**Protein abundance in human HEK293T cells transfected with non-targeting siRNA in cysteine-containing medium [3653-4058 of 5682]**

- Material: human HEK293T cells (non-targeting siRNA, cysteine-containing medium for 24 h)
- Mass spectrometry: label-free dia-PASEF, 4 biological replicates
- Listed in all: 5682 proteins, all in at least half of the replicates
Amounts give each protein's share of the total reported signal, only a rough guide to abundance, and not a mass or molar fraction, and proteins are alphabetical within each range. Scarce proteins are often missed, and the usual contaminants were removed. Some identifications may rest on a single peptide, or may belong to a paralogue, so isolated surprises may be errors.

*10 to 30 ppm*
- AAR2
- ABI2
- ACOT13
- ACSL4
- ADAM9
- ADGRE5
- ADGRL2
- ADO
- AGGF1
- AHCYL2
- AHDC1
- AHNAK2
- AKAP11
- AMOTL1
- ANK2
- ANKFY1
- ANKS6
- APOO
- ARID1B
- ARID2
- ARID4A
- ARIH2
- ARNT
- ASAH1
- ASCC1
- ASXL2
- ATAD2B
- ATP6AP1
- ATP6V1H
- AXIN1
- BAZ1A
- BCAR1
- BCAT1
- BCL11A
- BICRA
- BLTP3B
- BORCS5
- BPNT2
- BRAP
- BRF1
- BUB1
- C11orf96
- C1orf226
- C4orf46
- CA8
- CACTIN
- CALCOCO2
- CAPN15
- CBX4
- CCDC134
- CCDC22
- CCDC28B
- CCNB1
- CD58
- CD99L2
- CDC20
- CDC42BPA
- CDC42EP2
- CDK6
- CDPF1
- CDYL
- CENPT
- CEP170B
- CEP250
- CEP95
- CHD1
- CHMP4C
- CKAP2L
- CLCN7
- CLGN
- CLP1
- CLPP
- CNOT1
- CNOT9
- COBLL1
- COMMD1
- COQ8A
- COX7A2L
- CPSF1
- CRTAP
- CRYBG3
- CRYGD
- CTDSPL2
- CTPS2
- CUL3
- CWF19L1
- CXXC1
- DCAF6
- DCAF8
- DCTN4
- DDX24
- DENND4A
- DENND4C
- DESI1
- DHCR7
- DHX29
- DHX30
- DNAJB4
- DNAJC11
- DNAJC24
- DNLZ
- DPM1
- DPM3
- DPP9
- DRG1
- DRG2
- DYNLT3
- E2F5
- ECH1
- ECHDC1
- EEFSEC
- EHD4
- EIF2D
- EML3
- ENPP4
- ENTR1
- EP400
- EPB41L5
- EPHX1
- ERCC1
- ERF
- ERLIN1
- ESCO2
- ESYT1
- ETHE1
- EXOSC2
- FAH
- FAIM
- FAM177A1
- FAM76B
- FBN2
- FBRS
- FBXO7
- FKBP8
- FRA10AC1
- FRG1
- GATA4
- GBA1
- GCLC
- GLG1
- GLS
- GNL1
- GNPNAT1
- GOLGA1
- GORAB
- GPATCH2L
- GSK3A
- HADHA
- HADHB
- HELZ
- HMGXB4
- HOXD13
- HSD17B12
- HSD17B4
- HSDL2
- HSPB8
- IDH2
- IFT43
- IFTAP
- IGFBP2
- ILK
- ITGA2
- ITPK1
- KAZN
- KCT2
- KCTD3
- KCTD5
- KDM5C
- KHNYN
- KIDINS220
- KIF15
- KIFC1
- KLF3
- KYAT3
- LAMB2
- LANCL2
- LATS1
- LNPEP
- LRP1
- LRWD1
- LSS
- LTO1
- LYPLAL1
- LYSMD2
- MACO1
- MAF1
- MARK1
- MCRIP2
- ME1
- MED15
- MFF
- MFSD1
- MKKS
- MLLT3
- MMAB
- MOGS
- MRM3
- MRNIP
- MRPL1
- MRPL2
- MSI1
- MSX2
- MTHFD2
- MVK
- MYEF2
- MYO18A
- MYO1B
- MYO1E
- N4BP1
- NAA25
- NAF1
- NAGK
- NCDN
- NCOA7
- NDRG2
- NDUFA3
- NDUFB3
- NDUFS3
- NEK1
- NFIA
- NFIC
- NFKBIE
- NHEJ1
- NID1
- NIF3L1
- NISCH
- NIT1
- NMD3
- NOB1
- NOMO1
- NPAT
- NR3C1
- NSMCE3
- NSMCE4A
- NT5C
- NUB1
- NUP160
- NUP37
- NUP88
- NXF1
- NXN
- NXT1
- ODF2
- OGFOD1
- PAAF1
- PAAT
- PDZD11
- PDZD8
- PITRM1
- PLA2G12A
- PLOD1
- PLOD2
- PLXNB2
- PNMA8A
- PNO1
- PNPT1
- POGLUT3
- POLR2L
- PPDPF
- PPM1E
- PPP4R3B
- PREB
- PRKAB1
- PRMT3
- PRPF38B
- PSMG3
- PTER
- PTGR2
- PTPN1
- PTPN18
- PTPRF
- PUDP
- PWP2
- RABAC1
- RABGGTA
- RACGAP1
- RANBP10
- RAP2C
- RAVER2
- RB1
- RBBP5
- RBBP8
- RBBP9
- RERE
- RFC3
- RFC5
- RHOB
- RIPK2
- RLIG1
- RMDN3
- RNF213
- RNF4
- RP2
- RPAP1
- RREB1
- RSU1
- RTCA
- RTN1
- SASS6
- SCRN3
- SDHA
- SEC23B
- SERPINB6
- SETDB1
- SETX
- SFT2D3
- SH3BGRL2
- SH3D19
- SIGMAR1
- SIK3
- SKIC2
- SLC25A3
- SLC2A1
- SLC37A3
- SLC39A14
- SLF2
- SLX4
- SMAP2
- SMG7
- SORBS3
- SORT1
- SOX2
- SOX9
- SP9
- SPAG5
- SPATS2
- SPATS2L
- SPNS1
- SPR
- SRPK1
- STAG2
- STARD3NL
- STAU2
- STK10
- STT3B
- STX8
- SUCLA2
- SUCLG2
- SULT1A1
- SVIL
- SVIP
- SYNGR1
- SYNGR2
- SYNJ1
- SYP
- TAF9
- TAGLN3
- TASOR
- TBC1D23
- TBC1D5
- TBCEL
- TCEAL8
- TCEAL9
- TECR
- TEX10
- TFE3
- THAP11
- TICRR
- TIMELESS
- TIMM50
- TKFC
- TLE4
- TM9SF4
- TMEM115
- TMEM192
- TMEM30A
- TNIK
- TOLLIP
- TOPBP1
- TRAK1
- TRIM65
- TRMT1
- TRMT5
- TRMT6
- TRMT61A
- TRPS1
- TSEN15
- TSR1
- TTC9C
- TTF2
- TTK
- TUT7
- USP19
- USP28
- USP42
- USP45
- UTP18
- VMA22
- VPS28
- VPS35L
- WASH6P
- WDR89
- XAB2
- ZBTB10
- ZC3HAV1L
- ZC4H2
- ZFP90
- ZHX2
- ZIC5
- ZKSCAN8
- ZNF106
- ZNF358
- ZNF507
- ZNF512B
- ZNF574
- ZNF687